ANXA2 (Annexin), Felis catus

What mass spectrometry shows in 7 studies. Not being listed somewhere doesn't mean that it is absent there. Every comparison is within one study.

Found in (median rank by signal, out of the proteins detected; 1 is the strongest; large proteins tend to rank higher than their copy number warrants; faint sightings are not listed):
• adipose tissue; #16 of 350 (1 study)
• connective tissue; #67 of 1800 (1 study)
• renal cortex; #82 of 2600 (1 study)
• renal medulla; #86 of 2400 (1 study)
• heart; #130 of 530 (1 study)
• oocytes; #390 of 3200 (1 study)
• brain; #480 of 1300 (1 study)
• blood serum; #690 of 1600 (1 study)
• skeletal muscle; #870 of 2100 (1 study)

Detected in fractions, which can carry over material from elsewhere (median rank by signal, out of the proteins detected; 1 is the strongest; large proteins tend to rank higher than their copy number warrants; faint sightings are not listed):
• kidney, amyloid fibril extract; #64 of 390 (1 study)